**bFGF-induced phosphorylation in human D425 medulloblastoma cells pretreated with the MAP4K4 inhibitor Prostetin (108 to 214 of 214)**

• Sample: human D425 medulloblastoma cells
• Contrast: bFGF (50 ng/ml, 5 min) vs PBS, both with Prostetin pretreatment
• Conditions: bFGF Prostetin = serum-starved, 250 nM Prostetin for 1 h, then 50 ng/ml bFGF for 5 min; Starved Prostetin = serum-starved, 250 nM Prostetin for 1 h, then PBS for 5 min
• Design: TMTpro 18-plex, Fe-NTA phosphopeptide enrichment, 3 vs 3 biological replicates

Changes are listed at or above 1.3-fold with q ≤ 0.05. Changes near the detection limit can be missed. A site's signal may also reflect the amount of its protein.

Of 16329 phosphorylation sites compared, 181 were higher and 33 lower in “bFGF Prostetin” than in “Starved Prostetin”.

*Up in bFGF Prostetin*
NCKAP5L S1295 [Q9HCH0]: 1.7x, 3/3 agree, q=0.03; PHF2 S625 [O75151]: 1.7x, 3/3 agree, q=0.05; RECQL4 S27 [O94761]: 1.6x, 3/3 agree, q=0.05; AKAP11 S433 [Q9UKA4]: 1.6x, 3/3 agree, q=0.001; PNPLA6 S372 [Q8IY17]: 1.6x, 3/3 agree, q=0.005; BLTP1 S4124 [Q2LD37]: 1.6x, 3/3 agree, q=0.003; LARP1 T376 [Q6PKG0]: 1.6x, 3/3 agree, q=0.0007; AFDN T1352 [P55196]: 1.6x, 3/3 agree, q=0.003; EIF4B S230 [P23588]: 1.6x, 3/3 agree, q=0.003; SHROOM3 S285 [Q8TF72]: 1.6x, 3/3 agree, q=0.01; DTL S557 [Q9NZJ0]: 1.6x, 3/3 agree, q=0.002; KDM3B T1270 [Q7LBC6]: 1.6x, 3/3 agree, q=0.005; ZC3H11A S758 [O75152]: 1.6x, 3/3 agree, q=0.001; IVNS1ABP T330 [Q9Y6Y0]: 1.6x, 3/3 agree, q=0.001; KIF21A S853 [Q7Z4S6]: 1.6x, 3/3 agree, q=0.001; MACF1 S578 [O94854]: 1.6x, 3/3 agree, q=0.002; ANKHD1 T2323 [Q8IWZ3]: 1.6x, 3/3 agree, q=0.008; GRIP1 S996 [Q9Y3R0]: 1.6x, 3/3 agree, q=0.009; REPS1 S709 [Q96D71]: 1.6x, 3/3 agree, q=0.001; ERF T526 [P50548]: 1.6x, 3/3 agree, q=0.001; PRPF3 T172 [O43395]: 1.6x, 3/3 agree, q=0.02; MAPKAPK3 T201 [Q16644]: 1.6x, 3/3 agree, q=0.02; JCAD S1194 [Q9P266]: 1.6x, 3/3 agree, q=0.007; BRAF S429 [P15056]: 1.6x, 3/3 agree, q=0.001; RP1L1 S1671 [Q8IWN7]: 1.5x, 3/3 agree, q=0.005; LRIF1 T389 [Q5T3J3]: 1.5x, 3/3 agree, q=0.003; BOD1L1 S1077 [Q8NFC6]: 1.5x, 3/3 agree, q=0.001; BDP1 S100 [A6H8Y1]: 1.5x, 3/3 agree, q=0.01; DENND4C S1225 [Q5VZ89]: 1.5x, 3/3 agree, q=0.002; WIZ S983 [O95785]: 1.5x, 3/3 agree, q=0.001.
TCF20 S1007 [Q9UGU0]: 1.5x, 3/3 agree, q=0.002; SGTA S305 [O43765]: 1.5x, 3/3 agree, q=0.003; ZFP36L1 S92 [Q07352]: 1.5x, 3/3 agree, q=0.05; NUP107 T64 [P57740]: 1.5x, 3/3 agree, q=0.0006; EHBP1 S649 [Q8NDI1]: 1.5x, 3/3 agree, q=0.004; SEMA4B S830 [Q9NPR2]: 1.5x, 3/3 agree, q=0.003; NCOR2 T1891 [Q9Y618]: 1.5x, 3/3 agree, q=0.002; YTHDC2 S1202 [Q9H6S0]: 1.5x, 3/3 agree, q=0.01; TMF1 S77 [P82094]: 1.5x, 3/3 agree, q=0.004; PPP1R13L S158 [Q8WUF5]: 1.5x, 3/3 agree, q=0.006; OXR1 S202 [Q8N573]: 1.5x, 3/3 agree, q=0.001; XPR1 S676 [Q9UBH6]: 1.5x, 3/3 agree, q=0.002; GIGYF1 S237 [O75420]: 1.5x, 3/3 agree, q=0.009; CDCA5 S75 [Q96FF9]: 1.4x, 3/3 agree, q=0.007; ZNF598 S437 [Q86UK7]: 1.4x, 3/3 agree, q=0.02; SYMPK S494 [Q92797]: 1.4x, 3/3 agree, q=0.01; CD2AP S542 [Q9Y5K6]: 1.4x, 3/3 agree, q=0.003; BOD1L1 S902 [Q8NFC6]: 1.4x, 3/3 agree, q=0.01; TBC1D22A T51 [Q8WUA7]: 1.4x, 3/3 agree, q=0.004; TNFRSF21 S541 [O75509]: 1.4x, 3/3 agree, q=0.003; ATF6 S94 [P18850]: 1.4x, 3/3 agree, q=0.03; FBXO7 S406 [Q9Y3I1]: 1.4x, 3/3 agree, q=0.05; TBC1D4 S588 [O60343]: 1.4x, 3/3 agree, q=0.002; HLCS S79 [P50747]: 1.4x, 3/3 agree, q=0.02; SRRM2 T2289 [Q9UQ35]: 1.4x, 3/3 agree, q=0.02; MAST3 S146 [O60307]: 1.4x, 3/3 agree, q=0.003; TPR T2137 [P12270]: 1.4x, 3/3 agree, q=0.003; ARHGAP21 S1669 [Q5T5U3]: 1.4x, 3/3 agree, q=0.01; MPRIP S619 [Q6WCQ1]: 1.4x, 3/3 agree, q=0.006; EIF2AK3 S1096 [Q9NZJ5]: 1.4x, 3/3 agree, q=0.007.
ANK3 S1459 [Q12955]: 1.4x, 3/3 agree, q=0.004; ADAR T601 [P55265]: 1.4x, 3/3 agree, q=0.005; ERC1 S37 [Q8IUD2]: 1.4x, 3/3 agree, q=0.01; THOC5 T328 [Q13769]: 1.4x, 3/3 agree, q=0.005; PLPPR4 S403 [Q7Z2D5]: 1.4x, 3/3 agree, q=0.009; TP53BP1 S366 [Q12888]: 1.4x, 3/3 agree, q=0.02; WIZ S1146 [O95785]: 1.4x, 3/3 agree, q=0.03; ARAF S257 [P10398]: 1.4x, 3/3 agree, q=0.003; PKN2 T124 [Q16513]: 1.4x, 3/3 agree, q=0.02; EMD S110 [P50402]: 1.4x, 3/3 agree, q=0.003; ZDHHC5 S585 [Q9C0B5]: 1.4x, 3/3 agree, q=0.02; CBX1 S89 [P83916]: 1.4x, 3/3 agree, q=0.002; MAP1B T1788 [P46821]: 1.4x, 3/3 agree, q=0.009; CAMK2D S330 [Q13557]: 1.4x, 3/3 agree, q=0.002; SIPA1L1 S1549 [O43166]: 1.4x, 3/3 agree, q=0.002; GTF3C2 S220 [Q8WUA4]: 1.4x, 3/3 agree, q=0.02; DTL S487 [Q9NZJ0]: 1.4x, 3/3 agree, q=0.007; BANF1 S4 [O75531]: 1.4x, 3/3 agree, q=0.03; MAPK14 Y182 [Q16539]: 1.3x, 3/3 agree, q=0.006; TACC2 S2359 [O95359]: 1.3x, 3/3 agree, q=0.05; KMT2D S2274 [O14686]: 1.3x, 3/3 agree, q=0.008; PTPN11 Y542 [Q06124]: 1.3x, 3/3 agree, q=0.03; PROSER2 S215 [Q86WR7]: 1.3x, 3/3 agree, q=0.004; BTF3 T82 [P20290]: 1.3x, 3/3 agree, q=0.009; PHF20L1 S433 [A8MW92]: 1.3x, 3/3 agree, q=0.03; AKAP1 S151 [Q92667]: 1.3x, 3/3 agree, q=0.01; EML3 S198 [Q32P44]: 1.3x, 3/3 agree, q=0.01; TEX264 S244 [Q9Y6I9]: 1.3x, 3/3 agree, q=0.02; PLEKHM1 S482 [Q9Y4G2]: 1.3x, 3/3 agree, q=0.03; AFTPH T617 [Q6ULP2]: 1.3x, 3/3 agree, q=0.05.
KATNIP S691 [O60303]: 1.3x, 3/3 agree, q=0.02; DENND4C S1325 [Q5VZ89]: 1.3x, 3/3 agree, q=0.02; FAM135A S569 [Q9P2D6]: 1.3x, 3/3 agree, q=0.05; GIGYF1 S28 [O75420]: 1.3x, 3/3 agree, q=0.02; TRPV4 S134 [Q9HBA0]: 1.3x, 3/3 agree, q=0.01; ARHGAP39 S303 [Q9C0H5]: 1.3x, 3/3 agree, q=0.003; MIER1 S483 [Q8N108]: 1.3x, 3/3 agree, q=0.01; DISC1 S97 [Q9NRI5]: 1.3x, 3/3 agree, q=0.04; NGDN S143 [Q8NEJ9]: 1.3x, 3/3 agree, q=0.05; GIGYF1 S157 [O75420]: 1.3x, 3/3 agree, q=0.005; AKAP11 S448 [Q9UKA4]: 1.3x, 3/3 agree, q=0.01; MYBL2 T518 [P10244]: 1.3x, 3/3 agree, q=0.01; SLC7A6OS S259 [Q96CW6]: 1.3x, 3/3 agree, q=0.04; CTU1 T332 [Q7Z7A3]: 1.3x, 3/3 agree, q=0.01; GABPA S303 [Q06546]: 1.3x, 3/3 agree, q=0.01; PANK2 S189 [Q9BZ23]: 1.3x, 3/3 agree, q=0.004; KIF4A S801 [O95239]: 1.3x, 3/3 agree, q=0.02.